## C4B63_13g34 – Peptidyl-prolyl cis-trans isomerase in Trypanosoma cruzi

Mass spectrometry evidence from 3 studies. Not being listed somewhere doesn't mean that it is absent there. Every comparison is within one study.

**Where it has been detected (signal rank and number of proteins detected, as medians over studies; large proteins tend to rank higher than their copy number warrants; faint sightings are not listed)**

- cultured cells — rank 180 of 3200 (1 study)
- cultured cells (Trypanosoma cruzi with Rattus norvegicus) — rank 330 of 3100 (1 study)
- trypomastigotes — rank 390 of 2300 (1 study)

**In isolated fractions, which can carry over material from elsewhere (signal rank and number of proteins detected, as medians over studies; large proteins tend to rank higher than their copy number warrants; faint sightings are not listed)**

- cultured cells, soluble fraction — rank 530 of 2000 (1 study)

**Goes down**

- metacyclic trypomastigotes vs epimastigotes [Trypanosoma cruzi Sylvio X10 metacyclic trypomastigotes purified from culture vs Trypanosoma cruzi Sylvio X10 epimastigotes from axenic culture]: 1.4× (n=4)
- amastigotes vs epimastigotes [Trypanosoma cruzi Sylvio X10 amastigotes purified from infected H9-C2 cardiomyocyte cultures vs Trypanosoma cruzi Sylvio X10 epimastigotes from axenic culture]: 1.5× (n=4)